**Homo sapiens Nucleolar protein 10 (NOL10) [Q9BSC4] (entries 1 to 207 of 623)**

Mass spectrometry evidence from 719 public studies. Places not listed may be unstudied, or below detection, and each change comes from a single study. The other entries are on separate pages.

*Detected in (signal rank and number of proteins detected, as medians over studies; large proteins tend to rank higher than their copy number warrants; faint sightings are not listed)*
* D283 Med cells  #760 of 9600 (1 study)
* KYSE-270 cells  #820 of 8300 (1 study)
* bronchial epithelial cells  #880 of 5500 (1 study)
* SU.86.86 cells  #1100 of 7900 (1 study)
* RH36 cells  #800 of 4300 (1 study)
* bronchial epithelial cells (Homo sapiens with Severe acute respiratory syndrome coronavirus 2)  #930 of 5400 (1 study)
* bronchial epithelial cells (Homo sapiens with Severe acute respiratory syndrome-related coronavirus)  #940 of 5400 (1 study)
* NALM-6 cells  #1200 of 8100 (1 study)
* KCNR cells  #1300 of 8700 (1 study)
* BT-20 cells  #1300 of 8100 (1 study)
* 293T cells (Homo sapiens with Severe acute respiratory syndrome coronavirus 2)  #1200 of 7600 (1 study)
* OV231 cells  #1200 of 7200 (1 study)
* B cells  #960 of 4400 (2 studies, 300 to 1600)
* Flp-In T-REx 293 cells  #1400 of 8300 (1 study)
* NCI-H929 cells  #1400 of 8500 (1 study)
* HSC-6 cells  #860 of 3200 (1 study)
* pancreatic cancer cells  #1200 of 6300 (3 studies, 1000 to 1300)
* GP2d cells  #1300 of 6200 (1 study)
* 1321N1 cells  #1800 of 11000 (1 study)
* SNU-423 cells  #1400 of 6600 (1 study)
* Huh7 cells (Homo sapiens with MERS coronavirus)  #1400 of 6900 (1 study)
* SK-N-BE(2) cells  #1300 of 5600 (1 study)
* NCI-H1568 cells  #1500 of 7200 (1 study)
* SK-N-BE(2) cells (Homo sapiens with Human alphaherpesvirus 3)  #1400 of 5600 (1 study)
* A549 cells (Homo sapiens with Human adenovirus C serotype 5)  #1400 of 5600 (1 study)
* SW1990 cells  #1500 of 7000 (1 study)
* KM12L4a cells  #1400 of 5600 (1 study)
* Mast97 cells  #1700 of 8700 (1 study)
* Hep3B2.1-7 cells  #1500 of 6600 (1 study)
* N/TERT-1 keratinocytes  #1600 of 6900 (1 study)
* SF188 cells  #1000 of 2800 (1 study)
* CHP-212 cells  #830 of 1900 (1 study)
* LS180 cells  #2000 of 11000 (1 study)
* 293T cells  #1400 of 5400 (2 studies, 1200 to 1600)
* MEG-01 cells  #1700 of 7300 (2 studies, 1500 to 1800)
* imBMEP-A cells  #1100 of 3500 (1 study)
* melanoma  #1700 of 7300 (1 study)
* SW480 cells  #1600 of 6900 (7 studies, 1400 to 2900)
* cultured cancer cells  #1800 of 8300 (1 study)
* SNU-C5 cells (Homo sapiens with Escherichia coli)  #1900 of 9100 (1 study)
* TEX cells  #1600 of 6800 (1 study)
* PSN1 cells  #1900 of 8900 (1 study)
* stem cell-derived cerebral organoids  #1500 of 5600 (1 study)
* SNU-C5 cells  #1800 of 8000 (1 study)
* proximal tubular epithelial cells  #1600 of 6400 (1 study)
* embryonic stem cells  #1700 of 7100 (6 studies, 1000 to 3500)
* RKO cells  #1500 of 5600 (8 studies, middle half 1200 to 1900)
* TIG-3 cells  #1700 of 6700 (1 study)
* JJN-3 cells  #1900 of 8400 (1 study)
* UM-UC-3 cells  #1300 of 4100 (2 studies, 910 to 1800)
* 451Lu cells  #1300 of 4000 (1 study)
* low-grade serous ovarian cancer cells  #1200 of 3400 (1 study)
* BE(2)-C cells  #1800 of 7400 (1 study)
* SK-N-SH cells (Homo sapiens with Severe acute respiratory syndrome coronavirus 2)  #1400 of 4600 (1 study)
* urothelial tumoroids  #1300 of 3800 (1 study)
* DAOY cells  #1800 of 7000 (1 study)
* SK-MEL-28 cells  #1800 of 7000 (2 studies, 1200 to 2300)
* T2 cells  #1500 of 4700 (1 study)
* KM12SM cells  #1800 of 6700 (1 study)
* OCI-Ly1 cells  #1900 of 7900 (1 study)
* T-ALL cells  #1500 of 4800 (2 studies, 1400 to 1600)
* MAST109 cells  #2100 of 8700 (1 study)
* hESC-derived organoids  #1900 of 7200 (1 study)
* embryoid bodies  #1900 of 7200 (1 study)
* VCaP cells  #1900 of 7100 (1 study)
* fibroblasts (Homo sapiens with Human betaherpesvirus 5)  #1800 of 6900 (1 study)
* SK-MEL-147 cells  #2000 of 8000 (1 study)
* LP-1 cells  #2000 of 8100 (1 study)
* brain endothelial cells  #2100 of 8500 (1 study)
* neuroblastoma cells  #1400 of 3800 (1 study)
* SK-BR-3 cells  #1700 of 5700 (2 studies, 1500 to 1900)
* HCT116 cells  #1700 of 5700 (28 studies, middle half 1500 to 2300)
* prostate cancer cells  #2100 of 8400 (2 studies, 1800 to 2300)
* SCC-25 cells  #1300 of 3300 (1 study)
* MCF10A cells  #1900 of 7200 (5 studies, 1400 to 3800)
* iPSC-derived cardiac cells  #1900 of 6800 (1 study)
* RC-K8 cells  #2000 of 7800 (1 study)
* tumor pericytes  #1700 of 5600 (1 study)
* RD cells  #2000 of 7700 (2 studies, 1100 to 3000)
* HMC3 cells  #2100 of 8100 (2 studies, 1500 to 2700)
* SW480 and SW620 cells  #1400 of 3700 (1 study)
* H460 cells  #1600 of 4800 (2 studies, 1600 to 1700)
* MD55A3 cells  #2100 of 7700 (1 study)
* Hs 578T cells  #1800 of 5600 (2 studies, 1700 to 1900)
* HaCaT cells (Homo sapiens with Human alphaherpesvirus 1)  #1800 of 5800 (1 study)
* aortic endothelial cells  #2200 of 8600 (1 study)
* K562 cells  #2000 of 6900 (17 studies, middle half 1600 to 2400)
* HBLAK cells  #1200 of 2400 (1 study)
* EGI-1 cells  #1800 of 5800 (1 study)
* HL-60 cells  #1800 of 5800 (2 studies, 1100 to 2500)
* NCI-H23 cells  #1700 of 5400 (2 studies, 1500 to 1900)
* KMS-34 cells  #1600 of 4700 (1 study)
* lymphoma cell lines  #2300 of 9100 (1 study)
* HEK293 cells  #1900 of 6500 (38 studies, middle half 1800 to 2500)
* Calu-3 cells  #2100 of 7400 (2 studies, 1700 to 2400)
* MDA-MB-468 cells  #1800 of 5600 (5 studies, 1500 to 2200)
* acute myeloid leukemia cells  #1600 of 4300 (1 study)
* MIA PaCa-2 cells  #1900 of 6100 (9 studies, middle half 1700 to 2000)
* lung endothelial cells  #2200 of 8500 (1 study)
* LNCaP AI cells  #2000 of 6700 (1 study)
* COR-L24 cells  #2200 of 8500 (1 study)
* TT cells  #2200 of 8100 (1 study)
* ME-1 cells  #1900 of 5800 (1 study)
* LS1034 cells  #2200 of 7900 (1 study)
* HAP1 cells  #2100 of 7000 (12 studies, middle half 1700 to 2400)
* Huh7 cells (Homo sapiens with Severe acute respiratory syndrome coronavirus 2)  #1900 of 5900 (2 studies, 1400 to 2400)
* NCI-H660 cells  #2400 of 9500 (1 study)
* trophectoderm-like cells  #2300 of 8600 (1 study)
* BLM cells  #2200 of 7700 (1 study)
* HEK293T cells (Homo sapiens with Severe acute respiratory syndrome coronavirus 2)  #1800 of 5200 (1 study)
* urothelial cells  #2200 of 7500 (1 study)
* kidney endothelial cells  #2300 of 8500 (1 study)
* urothelial cells (Homo sapiens with BK polyomavirus)  #2200 of 7500 (1 study)
* naive B cells  #1400 of 3300 (2 studies, 180 to 2700)
* A431 cells  #2300 of 8000 (2 studies, 1800 to 2700)
* A375 cells  #2000 of 6000 (12 studies, middle half 1600 to 2000)
* HMy2.C1R cells  #2200 of 7700 (1 study)
* fibroblasts  #2200 of 7300 (3 studies, 2100 to 3400)
* kidney tubular epithelial cells  #2400 of 9200 (1 study)
* T-REx-293 cells  #2200 of 7100 (2 studies, 2100 to 2200)
* induced pluripotent stem cells  #2200 of 7700 (15 studies, middle half 1700 to 2900)
* PEO1 cells  #2000 of 6300 (1 study)
* KM12 cells  #1900 of 5500 (2 studies, 1000 to 2800)
* HEL92.1.7 cells  #2000 of 5800 (1 study)
* VL-17A cells  #2000 of 6100 (1 study)
* JeKo-1 cells  #1900 of 5500 (1 study)
* KM12C cells  #2100 of 6800 (1 study)
* VM-Cub-1 cells  #1300 of 2400 (1 study)
* LUHMES cells  #1800 of 4700 (2 studies, 1500 to 2100)
* HepAD38 cells  #1700 of 4400 (1 study)
* SUM159PT cells  #2000 of 5600 (5 studies, 1300 to 2300)
* MFM223 and MDA-MB-231 cells  #2200 of 6900 (1 study)
* AC16 cells (Homo sapiens with Severe acute respiratory syndrome coronavirus 2)  #1700 of 4400 (1 study)
* Flp-In 293 cells  #2300 of 7700 (1 study)
* SH-SY5Y cells  #2300 of 7500 (12 studies, middle half 1700 to 2800)
* HEL cells  #2000 of 5500 (1 study)
* NBL-S cells  #1700 of 3900 (1 study)
* HD-MB03 cells  #1800 of 4300 (2 studies, 1400 to 2100)
* HT-1080 cells  #1900 of 5000 (5 studies, 1300 to 3100)
* MDA-MB-231-LM2 cells  #2000 of 5600 (1 study)
* cultured breast cell line  #2300 of 6900 (1 study)
* iPSC-derived cardiomyocytes  #2500 of 8600 (2 studies, 2400 to 2600)
* HFFF-TERT fibroblasts (Homo sapiens with human cytomegalovirus)  #2100 of 5800 (1 study)
* U2OS cells  #1900 of 5000 (19 studies, middle half 1400 to 2300)
* A549 cells  #2200 of 6300 (22 studies, middle half 1800 to 2900)
* RPMI-8226 cells  #2100 of 6200 (2 studies, 2000 to 2300)
* AML blasts  #2100 of 5800 (2 studies, 1500 to 2700)
* U1 cells (Homo sapiens with Human immunodeficiency virus 1)  #2200 of 6400 (1 study)
* HEK293 Flp-In cells  #2500 of 8400 (1 study)
* A549-hACE2 cells (Homo sapiens with Severe acute respiratory syndrome coronavirus 2)  #2300 of 6700 (1 study)
* HEK293T cells  #2100 of 5700 (33 studies, middle half 1500 to 2800)
* Huh7 cells (Homo sapiens with SARS coronavirus)  #2200 of 6500 (1 study)
* SW1710 cells  #1400 of 2500 (1 study)
* MelJuSo cells  #2000 of 5000 (2 studies)
* HepG2 cells  #2300 of 6700 (17 studies, middle half 2100 to 2700)
* T cells  #1700 of 3900 (4 studies, 390 to 3200)
* SCC13 cells  #1800 of 4400 (1 study)
* 143B cells  #1900 of 4500 (1 study)
* A549 cells (Homo sapiens with Influenza A virus)  #2300 of 7100 (4 studies, 1200 to 2500)
* AMO-1 cells  #1700 of 3900 (2 studies, 1500 to 2000)
* RT-112 cells  #1400 of 2600 (1 study)
* ovarian clear cell carcinoma cells  #2200 of 6100 (1 study)
* PLB-985 cells  #2200 of 5900 (1 study)
* A549 cells (Homo sapiens with Simian adenovirus Y25 with Severe acute respiratory syndrome coronavirus 2)  #2200 of 6400 (1 study)
* OMM2.3 cells  #1600 of 3300 (1 study)
* cervical squamous cell carcinoma cells  #2200 of 6300 (1 study)
* OV81.2 cells  #2400 of 7200 (1 study)
* renal proximal tubular epithelial cells  #2400 of 7500 (1 study)
* gastric cancer cell lines  #2500 of 7500 (1 study)
* SW620 cells  #2300 of 6800 (3 studies, 1900 to 2900)
* KBM-7 cells  #2500 of 7500 (1 study)
* glioma stem cells  #2600 of 8500 (2 studies, 1500 to 3800)
* H1792 cells  #1500 of 2900 (1 study)
* Calu-3 cells (Homo sapiens with Severe acute respiratory syndrome coronavirus 2)  #2500 of 7400 (3 studies, 2000 to 2500)
* Jurkat cells  #2300 of 6300 (16 studies, middle half 1900 to 2600)
* A549-hACE2 cells  #2400 of 6700 (1 study)
* SK-N-BE(2)-C cells  #2000 of 4700 (1 study)
* 22Rv1 cells  #2200 of 6000 (5 studies, 1800 to 3500)
* Caco-2 cells (Homo sapiens with Severe acute respiratory syndrome coronavirus 2)  #2100 of 5100 (4 studies, 1600 to 3100)
* Burkitt lymphoma tumor  #2000 of 4900 (1 study)
* renal proximal tubular epithelial cells (Homo sapiens with BK polyomavirus)  #2500 of 7500 (1 study)
* LN-18 cells  #1400 of 2300 (1 study)
* THP-1 macrophages (Homo sapiens with Vaccinia virus)  #2500 of 7200 (1 study)
* liver endothelial cells  #2700 of 8400 (1 study)
* Huh1 cells  #2200 of 5900 (2 studies, 2200 to 2300)
* bladder cancer cell lines  #2000 of 4900 (1 study)
* cardiac endothelial cells  #2700 of 8400 (1 study)
* OVCAR-8 cells  #2300 of 6300 (2 studies, 1700 to 3000)
* U-87 MG cells  #2600 of 7900 (2 studies, 1800 to 3500)
* A375R cells  #2200 of 5600 (1 study)
* OCI-AML2 cells  #2100 of 5200 (2 studies, 1500 to 2800)
* CD4+ T cells  #2600 of 7700 (2 studies, 730 to 4500)
* A673 cells  #2300 of 5900 (2 studies, 1500 to 3000)
* QBI-293 cells  #2500 of 7000 (1 study)
* Huh7 cells  #2600 of 7400 (9 studies, middle half 1800 to 3100)
* NCI-H2030 cells  #2200 of 5600 (2 studies, 1700 to 2800)
* MRC-5 cells  #1800 of 3500 (1 study)
* hepatic stellate cells  #2400 of 6400 (1 study)
* pluripotent stem cells  #2300 of 5600 (1 study)
* EA.hy926 cells  #2700 of 7900 (2 studies, 1900 to 3500)
* cholangiocytes  #2600 of 7500 (1 study)
* OPM-2 cells  #2700 of 8100 (1 study)
* SW1463 cells  #2800 of 8600 (1 study)
* peripheral blood AML blasts  #2300 of 5500 (1 study)
* MEL202 R625G-DEG cells  #2700 of 7900 (1 study)
* A-498 cells  #2600 of 7400 (1 study)
* KG-1 cells  #2400 of 6000 (1 study)